Title: Oryza sativa Glutaredoxin-C6 (GRXC6)

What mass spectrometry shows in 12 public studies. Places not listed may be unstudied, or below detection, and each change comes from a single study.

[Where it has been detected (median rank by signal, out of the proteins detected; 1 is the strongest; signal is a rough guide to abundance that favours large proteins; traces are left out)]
  seedling — rank 190 of 4200 (1 study)
  cultured cells — rank 180 of 1900 (1 study)
  seed — rank 360 of 6000 (1 study)
  shoot — rank 320 of 4300 (1 study)
  shoot (Oryza sativa with Rhizoctonia solani) — rank 340 of 4300 (1 study)
  leaf (Oryza sativa with Magnaporthe oryzae) — rank 360 of 2300 (1 study)
  leaf — rank 840 of 6200 (7 studies, 350 to 3300)
  anther — rank 600 of 1700 (1 study)

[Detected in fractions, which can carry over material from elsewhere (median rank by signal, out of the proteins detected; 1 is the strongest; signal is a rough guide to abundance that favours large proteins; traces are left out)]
  mature grain, starch granules — rank 100 of 1200 (1 study)
  shoot, extracellular vesicles — rank 510 of 3900 (1 study)
  shoot, extracellular vesicles (Oryza sativa with Rhizoctonia solani) — rank 500 of 3300 (1 study)

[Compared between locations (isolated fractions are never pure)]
  seed vs leaf — Oryza sativa — 4.1-fold higher (n=3)